Title: SCO1661, Glycerol-3-phosphate dehydrogenase in Streptomyces coelicolor

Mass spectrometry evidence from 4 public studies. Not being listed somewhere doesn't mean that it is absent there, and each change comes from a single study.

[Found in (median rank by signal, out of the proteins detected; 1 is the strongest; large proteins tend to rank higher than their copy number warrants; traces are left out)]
- cultured cells — no. 1100 of 1800 (3 studies, 780 to 1100)

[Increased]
- strain 2H1A vs wild type, in Streptomyces coelicolor colonies grown on SFM agar: 5.2-fold (n=3)
- strain 2H1I vs wild type, in Streptomyces coelicolor colonies grown on SFM agar: 32-fold (n=3)
- strain 8H1B vs wild type, in Streptomyces coelicolor colonies grown on SFM agar: 9-fold (n=3)
- strain 9H1A vs wild type, in Streptomyces coelicolor colonies grown on SFM agar: 42-fold (n=3)
- strain 9H1B vs wild type, in Streptomyces coelicolor colonies grown on SFM agar: 8.6-fold (n=3)